# Guanine nucleotide-binding protein G(I)/G(S)/G(T) subunit beta-1 (JEQ12_003809) in Ovis aries

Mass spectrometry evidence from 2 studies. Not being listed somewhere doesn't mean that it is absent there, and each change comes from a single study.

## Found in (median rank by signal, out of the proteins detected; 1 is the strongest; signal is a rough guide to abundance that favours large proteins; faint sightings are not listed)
* liver  no. 1100 of 4800 (1 study)

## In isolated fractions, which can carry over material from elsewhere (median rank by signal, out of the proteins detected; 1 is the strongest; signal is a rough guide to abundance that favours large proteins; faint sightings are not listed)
* amniotic epithelial cells, culture medium  no. 420 of 2400 (1 study)
* amniotic epithelial cells, microvesicle-depleted culture medium  no. 570 of 2100 (1 study)